Insulin-like growth factor 1 (Igf1), Mus musculus

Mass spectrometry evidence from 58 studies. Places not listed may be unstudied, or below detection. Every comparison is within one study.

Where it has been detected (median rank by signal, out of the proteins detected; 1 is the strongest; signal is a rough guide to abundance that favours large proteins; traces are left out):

• urine: #180 of 1300 (2 studies, 49 to 300)
• blood plasma: #230 of 760 (11 studies, middle half 200 to 320)
• blood plasma (Mus musculus with Candida albicans): #180 of 300 (1 study)
• blood serum: #350 of 840 (3 studies, 220 to 550)
• cerebrospinal fluid: #520 of 1500 (6 studies, 170 to 1100)
• BV-2 cells: #1700 of 8100 (1 study)
• immortalized bone marrow-derived macrophages: #1100 of 3500 (3 studies, 1100 to 3500)
• bronchoalveolar lavage fluid: #670 of 1100 (1 study)
• splenic red pulp macrophages: #2000 of 6400 (1 study)
• cultured microglia: #2400 of 7000 (1 study)
• bone marrow-derived macrophages: #2400 of 5600 (4 studies, 2000 to 5100)
• peritoneal macrophages: #2900 of 6800 (1 study)
• Hoxb8-derived macrophages: #2600 of 4300 (1 study)
• liver: #3300 of 6400 (11 studies, middle half 2500 to 4400)
• J774A.1 cells: #3300 of 5900 (1 study)
• lung fibroblasts: #4300 of 7100 (1 study)
• pancreas: #4900 of 7900 (1 study)
• embryonic fibroblasts: #5200 of 8800 (1 study)
• IMG microglial cells: #5200 of 8300 (1 study)

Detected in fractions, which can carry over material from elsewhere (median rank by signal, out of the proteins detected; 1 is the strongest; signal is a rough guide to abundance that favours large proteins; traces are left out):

• blood plasma, extracellular vesicles: #69 of 1500 (1 study)
• blood serum, depleted of abundant proteins: #160 of 1700 (2 studies, 85 to 220)
• brain endothelial cells, culture medium: #330 of 2000 (1 study)

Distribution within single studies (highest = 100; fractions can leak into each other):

• BV-2 cells 100, cultured microglia 41

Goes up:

• Fbn1 G234D/G234D homozygous mutant vs wild type — secretome of cultured mouse dermal fibroblasts — 1.8x (n=3)
• Lrrc58 siRNA B vs scramble siRNA — primary hepatocytes isolated from mouse liver, cultured — 1.5x (n=5)
• interleukin-4 (24 h) vs untreated, in wild type cells — immortalized adult-derived mouse microglial (IMG) cells — 2.3x (n=3)
• interleukin-4 (24 h) vs untreated, in Kdm5b knockout cells — immortalized adult-derived mouse microglial (IMG) cells — 2.5x (n=3)
• 4 weeks vs 1 week of age — kidney of C57BL/6J mice — 1.8x (n=10)
• Pkp2 conditional knockout vs control — right ventricle of mice — 1.3x (n=5)

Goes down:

• Myc knockout vs control — splenic follicular B cells from mice, sorted and activated in culture with anti-IgM and IL-4 for 24 h — quantified only in Control (n=3)
• Candida albicans infection vs naive, in wild-type mice — blood plasma of C57BL/6J wild-type mice — 4.6x (n=6)
• yeast infection (72 h) vs naive, in wild-type mice — blood plasma of 8-week-old C57BL/6J wild-type mice — 4.5x (n=6)
• 12 days after Trypanosoma brucei brucei infection vs before infection, in control Black mice — blood plasma of C57BL/6 (Black) mice — 2.7x (n=3)
• 12 days after Trypanosoma brucei brucei infection vs before infection, in haptoglobin-knockout mice — blood plasma of haptoglobin-knockout mice — 4.3x (n=3)
• LPS (10 ng/ml, 24 h) vs untreated — bone marrow-derived macrophages differentiated in vitro with M-CSF from C57BL/6J mice — 3.8x (n=4)
• CD3/CD28 activation for 24 h vs non-stimulated, empty vector — primary CD4+ T cells from mice transduced with an empty vector — 2x (n=4)
• 18 months vs 3 months of age, A30P transgenic — cerebrospinal fluid of mice — 1.7x (n=6)
• LPS (24 h) vs untreated, in wild type cells — immortalized adult-derived mouse microglial (IMG) cells — 2.9x (n=3)
• LPS (24 h) vs untreated, in Kdm5b knockout cells — immortalized adult-derived mouse microglial (IMG) cells — 3.5x (n=3)
• Kdm5b knockout pool vs wild type, both with 50 mM ethanol for 24 h — immortalized adult-derived mouse microglial (IMG) cells — 1.7x (n=3)
• hepatocyte Tsc1 knockout with RagA GTP vs wild type — livers of adult female mice after 24 h fasting — 1.4x (n=4)
• liver-specific Lonp1 knockout vs wild type — liver of mice — 5.5x (n=3)
• 450 mOsm/l medium vs 350 mOsm/l control, both at 37 °C — quiescent primary lung fibroblasts from mice, grown to confluence in culture — 1.8x (n=2)